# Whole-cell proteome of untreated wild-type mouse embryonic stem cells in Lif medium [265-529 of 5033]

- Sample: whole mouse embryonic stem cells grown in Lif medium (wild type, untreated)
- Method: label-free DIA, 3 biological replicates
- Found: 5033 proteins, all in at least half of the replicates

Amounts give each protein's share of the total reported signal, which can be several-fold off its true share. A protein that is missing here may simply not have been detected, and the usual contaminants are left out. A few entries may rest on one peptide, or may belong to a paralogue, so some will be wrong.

gene,name,amount (%),seen in
Ube2d3/Ube2d2,Ubiquitin-conjugating enzyme E2 D3,0.069,3/3
Srm,Spermidine synthase,0.069,3/3
Ywhag,14-3-3 protein gamma,0.069,3/3
Psmc4,26S proteasome regulatory subunit 6B,0.069,3/3
Rars1,"Arginine--tRNA ligase, cytoplasmic",0.069,3/3
Psmc2,26S proteasome regulatory subunit 7,0.068,3/3
Psma6,Proteasome subunit alpha type-6,0.068,3/3
Impdh2,Inosine-5'-monophosphate dehydrogenase 2,0.067,3/3
St13,Hsc70-interacting protein,0.067,3/3
Nop56,Nucleolar protein 56,0.067,3/3
Eif3m,Eukaryotic translation initiation factor 3 subunit M,0.066,3/3
Atp5pd,"ATP synthase peripheral stalk subunit d, mitochondrial",0.066,3/3
Psmb6,Proteasome subunit beta type-6,0.066,3/3
Serbp1,SERPINE1 mRNA-binding protein 1,0.066,3/3
Tkt,Transketolase,0.065,3/3
Sars1,"Serine--tRNA ligase, cytoplasmic",0.065,3/3
Uba1,Ubiquitin-like modifier-activating enzyme 1,0.065,3/3
Hprt1,Hypoxanthine-guanine phosphoribosyltransferase,0.065,3/3
Ruvbl1,RuvB-like 1,0.065,3/3
Pfas,Phosphoribosylformylglycinamidine synthase,0.065,3/3
Mcm5,DNA replication licensing factor MCM5,0.064,3/3
Rpl37a,Large ribosomal subunit protein eL43,0.064,3/3
Snrpe,Small nuclear ribonucleoprotein E,0.064,3/3
Ppib,Peptidyl-prolyl cis-trans isomerase B,0.064,3/3
Cfdp1,Craniofacial development protein 1,0.063,3/3
Ptbp1,Polypyrimidine tract-binding protein 1,0.063,3/3
Msn,Moesin,0.063,3/3
Ddx42,ATP-dependent RNA helicase DDX42,0.062,3/3
Stmn2,Stathmin-2,0.062,3/3
Hnrnpl,Heterogeneous nuclear ribonucleoprotein L,0.062,3/3
Psat1,Phosphoserine aminotransferase,0.062,3/3
Psma4,Proteasome subunit alpha type-4,0.062,3/3
Atp1a1,Sodium/potassium-transporting ATPase subunit alpha-1,0.062,3/3
Sumo2,Small ubiquitin-related modifier 2,0.062,3/3
Arpc4,Actin-related protein 2/3 complex subunit 4,0.062,3/3
Hdac1,Histone deacetylase 1,0.061,3/3
Sod1,Superoxide dismutase [Cu-Zn],0.061,3/3
Xpo1,Exportin-1,0.061,3/3
Bub3,Mitotic checkpoint protein BUB3,0.061,3/3
Npm3,Nucleoplasmin-3,0.061,3/3
Eif4g1,Eukaryotic translation initiation factor 4 gamma 1,0.061,3/3
C1qbp,"Complement component 1 Q subcomponent-binding protein, mitochondrial",0.06,2/3
Rps15,Small ribosomal subunit protein uS19,0.06,3/3
Eif2a,Eukaryotic translation initiation factor 2A,0.06,3/3
Ncaph,Condensin complex subunit 2,0.06,3/3
Mcm6,DNA replication licensing factor MCM6,0.059,3/3
Syncrip,Heterogeneous nuclear ribonucleoprotein Q,0.059,3/3
Tagln2,Transgelin-2,0.059,3/3
Anxa6,Annexin A6,0.059,3/3
H2bc7/H2bc14/H2bc3/…,Histone H2B type 1-F/J/L,0.059,3/3
Ppp1ca,Serine/threonine-protein phosphatase PP1-alpha catalytic subunit,0.059,3/3
Senp6,Sentrin-specific protease 6,0.058,2/3
Eif3l,Eukaryotic translation initiation factor 3 subunit L,0.058,3/3
Cse1l,Exportin-2,0.058,3/3
Idh1,Isocitrate dehydrogenase [NADP] cytoplasmic,0.058,3/3
Psmb4,Proteasome subunit beta type-4,0.058,3/3
Psma3,Proteasome subunit alpha type-3,0.058,3/3
Ppa1,Inorganic pyrophosphatase,0.058,3/3
Hmgb2,High mobility group protein B2,0.057,3/3
Ints2,Integrator complex subunit 2,0.057,2/3
Usp5,Ubiquitin carboxyl-terminal hydrolase 5,0.057,3/3
Tmpo,"Lamina-associated polypeptide 2, isoforms alpha/zeta",0.057,3/3
Aldh2,"Aldehyde dehydrogenase, mitochondrial",0.057,3/3
Got1,"Aspartate aminotransferase, cytoplasmic",0.057,3/3
Prmt5,Protein arginine N-methyltransferase 5,0.056,3/3
Sf3b3,Splicing factor 3B subunit 3,0.056,3/3
Gmps,GMP synthase [glutamine-hydrolyzing],0.056,3/3
Ywhah,14-3-3 protein eta,0.056,3/3
Snu13,NHP2-like protein 1,0.056,3/3
Glrx3,Glutaredoxin-3,0.056,3/3
Npepps,Puromycin-sensitive aminopeptidase,0.055,3/3
Psma5,Proteasome subunit alpha type-5,0.055,3/3
Ube2v2,Ubiquitin-conjugating enzyme E2 variant 2,0.055,3/3
Lasp1,LIM and SH3 domain protein 1,0.055,3/3
Pabpn1,Polyadenylate-binding protein 2,0.055,3/3
Nsun2,RNA cytosine C(5)-methyltransferase NSUN2,0.055,3/3
Rpl23,Large ribosomal subunit protein uL14,0.055,3/3
Pdha1,"Pyruvate dehydrogenase E1 component subunit alpha, somatic form, mitochondrial",0.055,3/3
Pgd,"6-phosphogluconate dehydrogenase, decarboxylating",0.054,3/3
Hat1,Histone acetyltransferase type B catalytic subunit,0.054,3/3
Dars1,"Aspartate--tRNA ligase, cytoplasmic",0.054,3/3
Snrnp70,U1 small nuclear ribonucleoprotein 70 kDa,0.054,3/3
Pabpc4,Polyadenylate-binding protein,0.054,3/3
Tubb6,Tubulin beta-6 chain,0.054,3/3
Tcea1,Transcription elongation factor A protein 1,0.054,3/3
Myl12b,Myosin regulatory light chain 12B,0.054,3/3
Znf207,BUB3-interacting and GLEBS motif-containing protein ZNF207,0.053,3/3
Gemin5,Gem-associated protein 5,0.053,3/3
Cnbp,CCHC-type zinc finger nucleic acid binding protein,0.053,3/3
Trap1,"Heat shock protein 75 kDa, mitochondrial",0.053,3/3
Psmd1,26S proteasome non-ATPase regulatory subunit 1,0.053,3/3
Rpl8,Large ribosomal subunit protein uL2,0.053,2/3
Atp5me,"ATP synthase F(0) complex subunit e, mitochondrial",0.053,3/3
Lin28a,Protein lin-28 homolog A,0.053,3/3
Caprin1,Caprin-1,0.053,3/3
Supt16h,FACT complex subunit SPT16,0.053,3/3
Acadm,"Medium-chain specific acyl-CoA dehydrogenase, mitochondrial",0.053,3/3
Ube2i,SUMO-conjugating enzyme UBC9,0.052,3/3
Dnajc7,DnaJ homolog subfamily C member 7,0.052,3/3
Etfb,Electron transfer flavoprotein subunit beta,0.052,3/3
Ube2k,Ubiquitin-conjugating enzyme E2 K,0.052,3/3
Xrcc6,X-ray repair cross-complementing protein 6,0.052,3/3
Capza2,F-actin-capping protein subunit alpha-2,0.051,3/3
Mars1,"Methionine--tRNA ligase, cytoplasmic",0.051,3/3
Lars1,"Leucine--tRNA ligase, cytoplasmic",0.051,3/3
Psmb7,Proteasome subunit beta type-7,0.051,3/3
Hells,Lymphocyte-specific helicase,0.051,3/3
Dut,Deoxyuridine 5'-triphosphate nucleotidohydrolase,0.051,3/3
Galk1,Galactokinase,0.051,3/3
Upf1,Regulator of nonsense transcripts 1,0.05,3/3
Snrpf,Small nuclear ribonucleoprotein F,0.05,3/3
Tars1,"Threonine--tRNA ligase 1, cytoplasmic",0.05,3/3
Eif4e,Eukaryotic translation initiation factor 4E,0.05,3/3
Ola1,Obg-like ATPase 1,0.05,3/3
Psmd7,26S proteasome non-ATPase regulatory subunit 7,0.05,3/3
Otub1,Ubiquitin thioesterase OTUB1,0.049,3/3
Eif3j1/Eif3j2,Eukaryotic translation initiation factor 3 subunit J-A,0.049,3/3
Sf3b1,Splicing factor 3B subunit 1,0.049,3/3
Pgls,6-phosphogluconolactonase,0.049,3/3
Hsph1,Heat shock protein 105 kDa,0.049,3/3
Eif3h,Eukaryotic translation initiation factor 3 subunit H,0.049,3/3
Pnp,Purine nucleoside phosphorylase,0.049,3/3
Dhx15,ATP-dependent RNA helicase DHX15,0.049,3/3
Nedd4,E3 ubiquitin-protein ligase NEDD4,0.049,3/3
Atp5po,"ATP synthase peripheral stalk subunit OSCP, mitochondrial",0.049,3/3
Rpl10l,Large ribosomal subunit protein uL16-like,0.048,3/3
Snrpd2,Small nuclear ribonucleoprotein Sm D2,0.048,3/3
Rab5c,Ras-related protein Rab-5C,0.048,3/3
Pym1,Partner of Y14 and mago,0.048,3/3
Psmd12,26S proteasome non-ATPase regulatory subunit 12,0.048,3/3
Psmb3,Proteasome subunit beta type-3,0.048,3/3
Eif3b,Eukaryotic translation initiation factor 3 subunit B,0.048,3/3
Ganab,Neutral alpha-glucosidase AB,0.047,3/3
Rps27,Small ribosomal subunit protein eS27,0.047,2/3
Dnm1l,Dynamin-1-like protein,0.047,3/3
Sae1,SUMO-activating enzyme subunit 1,0.047,3/3
Clpb,Mitochondrial disaggregase,0.047,2/3
Hsd17b10,3-hydroxyacyl-CoA dehydrogenase type-2,0.047,3/3
Wdr1,WD repeat-containing protein 1,0.047,3/3
Gars1,Glycine--tRNA ligase,0.047,3/3
Dync1h1,Cytoplasmic dynein 1 heavy chain 1,0.047,3/3
Eif3g,Eukaryotic translation initiation factor 3 subunit G,0.047,3/3
Rbpms,RNA-binding protein with multiple splicing,0.047,3/3
Sdhb,"Succinate dehydrogenase [ubiquinone] iron-sulfur subunit, mitochondrial",0.047,3/3
Lmnb1,Lamin-B1,0.046,3/3
Nop58,Nucleolar protein 58,0.046,3/3
Cs,"Citrate synthase, mitochondrial",0.046,3/3
Slc7a5,Large neutral amino acids transporter small subunit 1,0.046,3/3
Abce1,ATP-binding cassette sub-family E member 1,0.046,3/3
Nars1,"Asparagine--tRNA ligase, cytoplasmic",0.046,3/3
Capzb,F-actin-capping protein subunit beta,0.046,3/3
Umps,Uridine 5'-monophosphate synthase,0.046,3/3
Aqr,RNA helicase aquarius,0.046,3/3
Impact,Protein IMPACT,0.045,3/3
Rhoa,Transforming protein RhoA,0.045,3/3
Psmd3,26S proteasome non-ATPase regulatory subunit 3,0.045,3/3
Alyref,THO complex subunit 4,0.045,3/3
Psmb2,Proteasome subunit beta type-2,0.044,3/3
Smarca5,SWI/SNF-related matrix-associated actin-dependent regulator of chromatin subfamily A member 5,0.044,3/3
Nsfl1c,NSFL1 cofactor p47,0.044,3/3
Ppp2r1a,Serine/threonine-protein phosphatase 2A 65 kDa regulatory subunit A alpha isoform,0.044,3/3
Nomo1,BOS complex subunit NOMO1,0.044,3/3
Lap3,Cytosol aminopeptidase,0.044,3/3
Eif3f,Eukaryotic translation initiation factor 3 subunit F,0.044,3/3
Srrt,Serrate RNA effector molecule homolog,0.044,3/3
Srsf7,Serine/arginine-rich splicing factor 7,0.044,3/3
Asns,Asparagine synthetase [glutamine-hydrolyzing],0.044,3/3
Snrnp200,U5 small nuclear ribonucleoprotein 200 kDa helicase,0.044,3/3
Uqcrc1,"Cytochrome b-c1 complex subunit 1, mitochondrial",0.044,3/3
Copa,Coatomer subunit alpha,0.044,3/3
Actl6a,Actin-like protein 6A,0.044,3/3
Pdap1,28 kDa heat- and acid-stable phosphoprotein,0.043,3/3
Lig1,DNA ligase 1,0.043,3/3
Psmc3,26S proteasome regulatory subunit 6A,0.043,3/3
Snrpa1,U2 small nuclear ribonucleoprotein A',0.043,3/3
Anxa11,Annexin A11,0.043,3/3
Psmc6,26S proteasome regulatory subunit 10B,0.043,3/3
Eprs1,Bifunctional glutamate/proline--tRNA ligase,0.043,3/3
Psmd14,26S proteasome non-ATPase regulatory subunit 14,0.043,2/3
Adss2,Adenylosuccinate synthetase isozyme 2,0.043,3/3
Flnb,Filamin-B,0.043,3/3
Apex1,DNA repair nuclease/redox regulator APEX1,0.043,3/3
Pdhb,"Pyruvate dehydrogenase E1 component subunit beta, mitochondrial",0.043,3/3
Txnrd1,"Thioredoxin reductase 1, cytoplasmic",0.042,3/3
Bcat2,"Branched-chain-amino-acid aminotransferase, mitochondrial",0.042,3/3
Rpl10a,Large ribosomal subunit protein uL1,0.042,3/3
Atp5mf,"ATP synthase F(0) complex subunit f, mitochondrial",0.042,2/3
U2af1,Splicing factor U2AF 35 kDa subunit,0.042,3/3
Canx,Calnexin,0.042,3/3
Idh3a,"Isocitrate dehydrogenase [NAD] subunit alpha, mitochondrial",0.042,3/3
Naa50,N-alpha-acetyltransferase 50,0.042,3/3
Nup93,Nuclear pore complex protein Nup93,0.042,3/3
Ipo7,Importin-7,0.042,3/3
Eif5a,Eukaryotic translation initiation factor 5A-1,0.041,3/3
Vars1,Valine--tRNA ligase,0.041,3/3
Gart,Trifunctional purine biosynthetic protein adenosine-3,0.041,3/3
Pla2g4a,Cytosolic phospholipase A2,0.041,3/3
Prkcsh,Glucosidase 2 subunit beta,0.041,3/3
Rbm3,RNA-binding protein 3,0.041,3/3
Cdc42,Cell division control protein 42 homolog,0.041,3/3
Snx2,Sorting nexin-2,0.04,3/3
Naa15,"N-alpha-acetyltransferase 15, NatA auxiliary subunit",0.04,3/3
H3-5/H3c1/H3c2/…,Histone H3.3C,0.04,3/3
Wdr18,WD repeat-containing protein 18,0.04,3/3
Rpn1,Dolichyl-diphosphooligosaccharide--protein glycosyltransferase subunit 1,0.04,3/3
Casp3,Caspase-3,0.04,3/3
Matr3,Matrin-3,0.04,3/3
Rac3/Rac1/Rac2,Ras-related C3 botulinum toxin substrate 3,0.04,3/3
Ywhab,14-3-3 protein beta/alpha,0.04,3/3
Psmb1,Proteasome subunit beta type-1,0.04,3/3
Rfc2,Replication factor C subunit 2,0.04,3/3
Pdia4,Protein disulfide-isomerase A4,0.04,3/3
Ak2,"Adenylate kinase 2, mitochondrial",0.04,3/3
Bola2,BolA-like protein 2,0.039,3/3
Acin1,Apoptotic chromatin condensation inducer in the nucleus,0.039,3/3
Tpr,Nucleoprotein TPR,0.039,3/3
Gtpbp4,GTP-binding protein 4,0.039,3/3
Rbm14,RNA-binding protein 14,0.039,3/3
Vps26a,Vacuolar protein sorting-associated protein 26A,0.039,3/3
Atp5f1c,"ATP synthase F(1) complex subunit gamma, mitochondrial",0.039,3/3
Stoml2,"Stomatin-like protein 2, mitochondrial",0.039,3/3
Myh9,Myosin-9,0.039,3/3
Sptan1,"Spectrin alpha chain, non-erythrocytic 1",0.039,3/3
Tnpo1,Transportin-1,0.039,3/3
Dsp,Desmoplakin,0.039,3/3
Srrm2,Serine/arginine repetitive matrix protein 2,0.038,3/3
Eif3e,Eukaryotic translation initiation factor 3 subunit E,0.038,3/3
Dtymk,Thymidylate kinase,0.038,3/3
Thop1,Thimet oligopeptidase,0.038,3/3
Hmgb1,High mobility group protein B1,0.038,3/3
Glod4,Glyoxalase domain-containing protein 4,0.038,3/3
Casp6,Caspase-6,0.038,2/3
Ddost,Dolichyl-diphosphooligosaccharide--protein glycosyltransferase 48 kDa subunit,0.038,3/3
Rpl18a,Large ribosomal subunit protein eL20,0.038,3/3
Rad23b,UV excision repair protein RAD23 homolog B,0.038,3/3
Uchl5,Ubiquitin carboxyl-terminal hydrolase isozyme L5,0.038,3/3
Heatr1,HEAT repeat-containing protein 1,0.038,3/3
Api5,Apoptosis inhibitor 5,0.038,3/3
Gar1,H/ACA ribonucleoprotein complex subunit 1,0.038,3/3
Pfdn2,Prefoldin subunit 2,0.038,3/3
Q9D937,Uncharacterized protein C11orf98 homolog,0.038,3/3
Fkbp1a,Peptidyl-prolyl cis-trans isomerase FKBP1A,0.038,3/3
Acly,ATP-citrate synthase,0.037,3/3
Cnn3,Calponin-3,0.037,3/3
Uba2,SUMO-activating enzyme subunit 2,0.037,3/3
Grpel1,"GrpE protein homolog 1, mitochondrial",0.037,3/3
Ddx46,Probable ATP-dependent RNA helicase DDX46,0.037,3/3
Rrp9,U3 small nucleolar RNA-interacting protein 2,0.037,3/3
H1-1,Histone H1.1,0.037,3/3
Dis3,Exosome complex exonuclease RRP44,0.037,3/3
Bag6,Large proline-rich protein BAG6,0.037,3/3
Prpf8,Pre-mRNA-processing-splicing factor 8,0.037,3/3
U2af2,Splicing factor U2AF 65 kDa subunit,0.037,2/3
Tardbp,TAR DNA-binding protein 43,0.037,3/3
Yars1,"Tyrosine--tRNA ligase, cytoplasmic",0.037,3/3
Eif3d,Eukaryotic translation initiation factor 3 subunit D,0.037,3/3
Bsg,Basigin,0.037,3/3
Myl6,Myosin light polypeptide 6,0.037,3/3
Tpm1,Tropomyosin alpha-1 chain,0.037,3/3
Cth,Cystathionine gamma-lyase,0.036,3/3
Ptges3,Prostaglandin E synthase 3,0.036,3/3
Cad,Multifunctional protein CAD,0.036,3/3
Mad2l1,Mitotic spindle assembly checkpoint protein MAD2A,0.036,3/3
Spr,Sepiapterin reductase,0.036,3/3
Rangap1,Ran GTPase-activating protein 1,0.036,3/3